# CT16527 (GH04232p) in Drosophila melanogaster [Q9VPZ5]

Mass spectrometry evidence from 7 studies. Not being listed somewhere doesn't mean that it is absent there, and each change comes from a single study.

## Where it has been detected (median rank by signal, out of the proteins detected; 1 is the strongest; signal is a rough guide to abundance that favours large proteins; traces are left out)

• head	#1300 of 5300 (3 studies, 870 to 1500)
• larva	#2100 of 5100 (2 studies, 1400 to 2900)
• prepupa	#2600 of 6900 (1 study)

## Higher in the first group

• salm knockdown vs wild type — indirect flight muscles of adult Drosophila melanogaster — 2.2x (n=2)

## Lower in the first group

• POLγ exonuclease-deficient mtDNA mutator vs tamas wild-type control — whole third instar Drosophila melanogaster larvae — 1.8x (n=4)

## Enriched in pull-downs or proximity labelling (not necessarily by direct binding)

• meta-loop anchor L34_A39 DNA vs control DNA pull-down — DNA pull-downs of in vitro assembled chromatin from Drosophila melanogaster embryo extract incubated with adult head nuclear extract — 2.2x (n=3)